== eps15 Epidermal growth factor receptor pathway substrate 15, Danio rerio ==

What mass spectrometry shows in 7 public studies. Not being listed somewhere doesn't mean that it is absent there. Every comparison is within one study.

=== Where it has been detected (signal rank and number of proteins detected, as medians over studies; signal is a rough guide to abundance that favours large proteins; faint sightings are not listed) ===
atrium; no. 1400 of 5300 (1 study)
ventricle; no. 1400 of 5000 (1 study)
sperm; no. 1800 of 4700 (1 study)
embryo; no. 1800 of 3800 (1 study)
larval trunk; no. 2400 of 5700 (1 study)
liver; no. 2300 of 5200 (1 study)
PAC2 cells; no. 3700 of 6400 (1 study)
larva; no. 4100 of 6000 (1 study)